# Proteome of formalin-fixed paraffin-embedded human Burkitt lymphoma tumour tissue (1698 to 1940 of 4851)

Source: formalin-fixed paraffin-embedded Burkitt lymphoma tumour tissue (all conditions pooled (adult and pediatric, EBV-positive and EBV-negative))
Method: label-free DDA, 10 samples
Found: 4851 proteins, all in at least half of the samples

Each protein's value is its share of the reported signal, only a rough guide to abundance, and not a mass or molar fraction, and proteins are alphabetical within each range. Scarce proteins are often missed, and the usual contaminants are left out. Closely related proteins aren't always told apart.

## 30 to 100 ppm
Symbol,Accession,Description
ADH1B,P00325,All-trans-retinol dehydrogenase [NAD(+)] ADH1B
ADK,P55263,Adenosine kinase
AGPS,O00116,"Alkyldihydroxyacetonephosphate synthase, peroxisomal"
AHCYL1,O43865,S-adenosylhomocysteine hydrolase-like protein 1
ALDH1B1,P30837,"Aldehyde dehydrogenase X, mitochondrial"
ALDH3A2,P51648,Aldehyde dehydrogenase family 3 member A2
ANKRD17,O75179,Ankyrin repeat domain-containing protein 17
AP1G2,O75843,AP-1 complex subunit gamma-like 2
AP1M1,Q9BXS5,AP-1 complex subunit mu-1
APPL1,Q9UKG1,DCC-interacting protein 13-alpha
ARFGAP2,Q8N6H7,ADP-ribosylation factor GTPase-activating protein 2
ARL3,P36405,ADP-ribosylation factor-like protein 3
ARL6IP4,Q66PJ3,ADP-ribosylation factor-like protein 6-interacting protein 4
ARPC5L,Q9BPX5,Actin-related protein 2/3 complex subunit 5-like protein
ATP2B1,P20020,Plasma membrane calcium-transporting ATPase 1
ATP4A,P20648,Potassium-transporting ATPase alpha chain 1
ATP5PF,P18859,"ATP synthase peripheral stalk subunit F6, mitochondrial"
ATP6V1H,Q9UI12,V-type proton ATPase subunit H
BMS1,Q14692,Ribosome biogenesis protein BMS1 homolog
BTF3L4,Q96K17,Transcription factor BTF3 homolog 4
C4BPA,P04003,C4b-binding protein alpha chain
CARS1,P49589,"Cysteine--tRNA ligase, cytoplasmic"
CASP1,P29466,Caspase-1
CAV1,Q03135,Caveolin-1
CBFB,Q13951,Core-binding factor subunit beta
CCDC51,Q96ER9,Mitochondrial potassium channel
CCDC86,Q9H6F5,Coiled-coil domain-containing protein 86
CD36,P16671,Platelet glycoprotein 4
CD47,Q08722,Leukocyte surface antigen CD47
CD81,P60033,CD81 antigen
CDK2AP2,O75956,Cyclin-dependent kinase 2-associated protein 2
CEP250,Q9BV73,Centrosome-associated protein CEP250
CFB,P00751,Complement factor B
CHORDC1,Q9UHD1,Cysteine and histidine-rich domain-containing protein 1
CLPB,Q9H078,Mitochondrial disaggregase
CNOT3,O75175,CCR4-NOT transcription complex subunit 3
CNPY3,Q9BT09,Protein canopy homolog 3
COL4A1,P02462,Collagen alpha-1(IV) chain
COMT,P21964,Catechol O-methyltransferase
CREB1,P16220,Cyclic AMP-responsive element-binding protein 1
CRKL,P46109,Crk-like protein
CSRP1,P21291,Cysteine and glycine-rich protein 1
CSTF2T,Q9H0L4,Cleavage stimulation factor subunit 2 tau variant
CSTF3,Q12996,Cleavage stimulation factor subunit 3
CYB5B,O43169,Cytochrome b5 type B
CYBA,P13498,Cytochrome b-245 light chain
CYC1,P08574,"Cytochrome c1, heme protein, mitochondrial"
CYFIP1,Q7L576,Cytoplasmic FMR1-interacting protein 1
DCXR,Q7Z4W1,L-xylulose reductase
DDI2,Q5TDH0,Protein DDI1 homolog 2
DENND4A,Q7Z401,C-myc promoter-binding protein
DHX29,Q7Z478,ATP-dependent RNA helicase DHX29
DIABLO,Q9NR28,Diablo IAP-binding mitochondrial protein
DIS3,Q9Y2L1,Exosome complex exonuclease RRP44
DNAJB1,P25685,DnaJ homolog subfamily B member 1
DNAJC2,Q99543,DnaJ homolog subfamily C member 2
DPY30,Q9C005,Protein dpy-30 homolog
DSP,P15924,Desmoplakin
ECHDC1,Q9NTX5,Ethylmalonyl-CoA decarboxylase
EIF2AK2,P19525,"Interferon-induced, double-stranded RNA-activated protein kinase"
EIF6,P56537,Eukaryotic translation initiation factor 6
ELMO1,Q92556,Engulfment and cell motility protein 1
ELMOD2,Q8IZ81,ELMO domain-containing protein 2
ELOB,Q15370,Elongin-B
ELOC,Q15369,Elongin-C
ELP1,O95163,Elongator complex protein 1
EMILIN2,Q9BXX0,EMILIN-2
EML3,Q32P44,Echinoderm microtubule-associated protein-like 3
EPB41,P11171,Protein 4.1
EPX,P11678,Eosinophil peroxidase
ESD,P10768,S-formylglutathione hydrolase
EVL,Q9UI08,Ena/VASP-like protein
EXOC2,Q96KP1,Exocyst complex component 2
EXOSC10,Q01780,Exosome complex component 10
FANCI,Q9NVI1,Fanconi anemia group I protein
FTSJ3,Q8IY81,pre-rRNA 2'-O-ribose RNA methyltransferase FTSJ3
GALNT12,Q8IXK2,Polypeptide N-acetylgalactosaminyltransferase 12
GATB,O75879,"Glutamyl-tRNA(Gln) amidotransferase subunit B, mitochondrial"
GIMAP1,Q8WWP7,GTPase IMAP family member 1
GIT2,Q14161,ARF GTPase-activating protein GIT2
GPR89A,B7ZAQ6,Golgi pH regulator A
GPX4,P36969,Phospholipid hydroperoxide glutathione peroxidase GPX4
GRN,P28799,Progranulin
GRSF1,Q12849,G-rich sequence factor 1
GRWD1,Q9BQ67,Glutamate-rich WD repeat-containing protein 1
GSDMD,P57764,Gasdermin-D
GTF3C1,Q12789,General transcription factor 3C polypeptide 1
H6PD,O95479,GDH/6PGL endoplasmic bifunctional protein
HDHD5,Q9BXW7,Haloacid dehalogenase-like hydrolase domain-containing 5
HSPA2,P54652,Heat shock-related 70 kDa protein 2
ICAM1,P05362,Intercellular adhesion molecule 1
IDE,P14735,Insulin-degrading enzyme
IGKV3-20,P01619,Immunoglobulin kappa variable 3-20
IGLV3-10,A0A075B6K4,Immunoglobulin lambda variable 3-10
ILKAP,Q9H0C8,Integrin-linked kinase-associated serine/threonine phosphatase 2C
IPO8,O15397,Importin-8
IQCB1,Q15051,IQ calmodulin-binding motif-containing protein 1
ITPR2,Q14571,"Inositol 1,4,5-trisphosphate-gated calcium channel ITPR2"
JAK1,P23458,Tyrosine-protein kinase JAK1
JPT2,Q9H910,Jupiter microtubule associated homolog 2
KIF4A,O95239,Chromosome-associated kinesin KIF4A
KIN,O60870,DNA/RNA-binding protein KIN17
KLC1,Q07866,Kinesin light chain 1
KRT7,P08729,"Keratin, type II cytoskeletal 7"
LAMTOR1,Q6IAA8,Ragulator complex protein LAMTOR1
LANCL1,O43813,Glutathione S-transferase LANCL1
LIMA1,Q9UHB6,LIM domain and actin-binding protein 1
LRCH3,Q96II8,DISP complex protein LRCH3
LSM14A,Q8ND56,Protein LSM14 homolog A
LUC7L3,O95232,Luc7-like protein 3
LYN,P07948,Tyrosine-protein kinase Lyn
LYPLA2,O95372,Acyl-protein thioesterase 2
MANF,P55145,Mesencephalic astrocyte-derived neurotrophic factor
MAP1S,Q66K74,Microtubule-associated protein 1S
MCTS1,Q9ULC4,Malignant T-cell-amplified sequence 1
MRPL1,Q9BYD6,Large ribosomal subunit protein uL1m
MRPS22,P82650,Small ribosomal subunit protein mS22
MRPS34,P82930,Small ribosomal subunit protein mS34
MT-ND1,P03886,NADH-ubiquinone oxidoreductase chain 1
MTPN,P58546,Myotrophin
NCAPG,Q9BPX3,Condensin complex subunit 3
NDUFS2,O75306,"NADH dehydrogenase [ubiquinone] iron-sulfur protein 2, mitochondrial"
NEDD1,Q8NHV4,Protein NEDD1
NHP2,Q9NX24,H/ACA ribonucleoprotein complex subunit 2
NIT2,Q9NQR4,Omega-amidase NIT2
NOL8,Q76FK4,Nucleolar protein 8
NTPCR,Q9BSD7,Cancer-related nucleoside-triphosphatase
NUGGC,Q68CJ6,Nuclear GTPase SLIP-GC
NUP35,Q8NFH5,Nucleoporin NUP35
NUP43,Q8NFH3,Nucleoporin Nup43
NUP50,Q9UKX7,Nuclear pore complex protein Nup50
NUP58,Q9BVL2,Nucleoporin p58/p45
NUP62,P37198,Nuclear pore glycoprotein p62
OGT,O15294,UDP-N-acetylglucosamine--peptide N-acetylglucosaminyltransferase 110 kDa subunit
OPA1,O60313,"Dynamin-like GTPase OPA1, mitochondrial"
OSBP,P22059,Oxysterol-binding protein 1
PAF1,Q8N7H5,RNA polymerase II-associated factor 1 homolog
PAFAH1B1,P43034,Platelet-activating factor acetylhydrolase IB subunit beta
PCNP,Q8WW12,PEST proteolytic signal-containing nuclear protein
PDCD10,Q9BUL8,Programmed cell death protein 10
PEX11B,O96011,Peroxisomal membrane protein 11B
PFDN2,Q9UHV9,Prefoldin subunit 2
PHF6,Q8IWS0,PHD finger protein 6
PITHD1,Q9GZP4,PITH domain-containing protein 1
PLCG1,P19174,"1-phosphatidylinositol 4,5-bisphosphate phosphodiesterase gamma-1"
PLS3,P13797,Plastin-3
PMPCA,Q10713,Mitochondrial-processing peptidase subunit alpha
POLDIP3,Q9BY77,Polymerase delta-interacting protein 3
POU2F1,P14859,"POU domain, class 2, transcription factor 1"
PPID,Q08752,Peptidyl-prolyl cis-trans isomerase D
PPP1CC,P36873,Serine/threonine-protein phosphatase PP1-gamma catalytic subunit
PPP2R5D,Q14738,Serine/threonine-protein phosphatase 2A 56 kDa regulatory subunit delta isoform
PPP3CB,P16298,Serine/threonine-protein phosphatase 2B catalytic subunit beta isoform
PPP5C,P53041,Serine/threonine-protein phosphatase 5
PRG2,P13727,Bone marrow proteoglycan
PRRC2A,P48634,Protein PRRC2A
PSMB10,P40306,Proteasome subunit beta type-10
PSMB7,Q99436,Proteasome subunit beta type-7
PSMD4,P55036,26S proteasome non-ATPase regulatory subunit 4
PSMD8,P48556,26S proteasome non-ATPase regulatory subunit 8
PSPH,P78330,Phosphoserine phosphatase
PUS1,Q9Y606,Pseudouridylate synthase 1 homolog
PWP1,Q13610,Periodic tryptophan protein 1 homolog
RAB2A,P61019,Ras-related protein Rab-2A
RAB35,Q15286,Ras-related protein Rab-35
RAB6A,P20340,Ras-related protein Rab-6A
RANBP3,Q9H6Z4,Ran-binding protein 3
RAP2A,P10114,Ras-related protein Rap-2a
RB1,P06400,Retinoblastoma-associated protein
RCL1,Q9Y2P8,RNA 3'-terminal phosphate cyclase-like protein
RNASE3,P12724,Eosinophil cationic protein
RNASEH2A,O75792,Ribonuclease H2 subunit A
RNPS1,Q15287,RNA-binding protein with serine-rich domain 1
ROCK1,Q13464,Rho-associated protein kinase 1
RPIA,P49247,Ribose-5-phosphate isomerase
RPL37A,P61513,Large ribosomal subunit protein eL43
RPS24,P62847,Small ribosomal subunit protein eS24
RSU1,Q15404,Ras suppressor protein 1
SAR1A,Q9NR31,Small COPII coat GTPase SAR1A
SBF1,O95248,Myotubularin-related protein 5
SCAF8,Q9UPN6,SR-related and CTD-associated factor 8
SDE2,Q6IQ49,Splicing regulator SDE2
SEC16A,O15027,Protein transport protein Sec16A
SEC61A1,P61619,Protein transport protein Sec61 subunit alpha isoform 1
SEC62,Q99442,Translocation protein SEC62
SEPHS1,P49903,"Selenide, water dikinase 1"
SEPTIN11,Q9NVA2,Septin-11
SERPINF2,P08697,Alpha-2-antiplasmin
SF3A2,Q15428,Splicing factor 3A subunit 2
SGPL1,O95470,Sphingosine-1-phosphate lyase 1
SHMT1,P34896,"Serine hydroxymethyltransferase, cytosolic"
SLC1A5,Q15758,Neutral amino acid transporter B(0)
SLC25A11,Q02978,Mitochondrial 2-oxoglutarate/malate carrier protein
SLC2A1,P11166,"Solute carrier family 2, facilitated glucose transporter member 1"
SLX9,Q9NSI2,Ribosome biogenesis protein SLX9 homolog
SMAP2,Q8WU79,Stromal membrane-associated protein 2
SMARCC2,Q8TAQ2,SWI/SNF complex subunit SMARCC2
SMS,P52788,Spermine synthase
SORD,Q00796,Sorbitol dehydrogenase
SRRM1,Q8IYB3,Serine/arginine repetitive matrix protein 1
SUCLA2,Q9P2R7,"Succinate--CoA ligase [ADP-forming] subunit beta, mitochondrial"
SUMF2,Q8NBJ7,Inactive C-alpha-formylglycine-generating enzyme 2
SUMO1,P63165,Small ubiquitin-related modifier 1
SYNPO2,Q9UMS6,Synaptopodin-2
TELO2,Q9Y4R8,Telomere length regulation protein TEL2 homolog
TG,P01266,Thyroglobulin
THBS1,P07996,Thrombospondin-1
THOC3,Q96J01,THO complex subunit 3
THOP1,P52888,Thimet oligopeptidase
THYN1,Q9P016,Thymocyte nuclear protein 1
TJP2,Q9UDY2,Tight junction protein 2
TMEM33,P57088,Transmembrane protein 33
TMEM43,Q9BTV4,Transmembrane protein 43
TNS3,Q68CZ2,Tensin-3
TOMM34,Q15785,Mitochondrial import receptor subunit TOM34
TOMM5,Q8N4H5,Mitochondrial import receptor subunit TOM5 homolog
TP53BP1,Q12888,TP53-binding protein 1
TRAPPC5,Q8IUR0,Trafficking protein particle complex subunit 5
TRIP13,Q15645,Pachytene checkpoint protein 2 homolog
TSN,Q15631,Translin
TWF2,Q6IBS0,Twinfilin-2
TXLNA,P40222,Alpha-taxilin
TXNDC9,O14530,Thioredoxin domain-containing protein 9
UBE2O,Q9C0C9,(E3-independent) E2 ubiquitin-conjugating enzyme
UBE3A,Q05086,Ubiquitin-protein ligase E3A
UBXN1,Q04323,UBX domain-containing protein 1
UHRF2,Q96PU4,E3 ubiquitin-protein ligase UHRF2
UTP6,Q9NYH9,U3 small nucleolar RNA-associated protein 6 homolog
VAMP3,Q15836,Vesicle-associated membrane protein 3
VAV1,P15498,Proto-oncogene vav
VIRMA,Q69YN4,Protein virilizer homolog
VPS29,Q9UBQ0,Vacuolar protein sorting-associated protein 29
VPS33A,Q96AX1,Vacuolar protein sorting-associated protein 33A
VPS35L,Q7Z3J2,VPS35 endosomal protein-sorting factor-like
VTA1,Q9NP79,Vacuolar protein sorting-associated protein VTA1 homolog
WDR43,Q15061,WD repeat-containing protein 43
WDR77,Q9BQA1,Methylosome protein WDR77
YTHDC2,Q9H6S0,3'-5' RNA helicase YTHDC2
ZC3H13,Q5T200,Zinc finger CCCH domain-containing protein 13
ZHX2,Q9Y6X8,Zinc fingers and homeoboxes protein 2
ZNF326,Q5BKZ1,DBIRD complex subunit ZNF326
ZNF512,Q96ME7,Zinc finger protein 512
ZYX,Q15942,Zyxin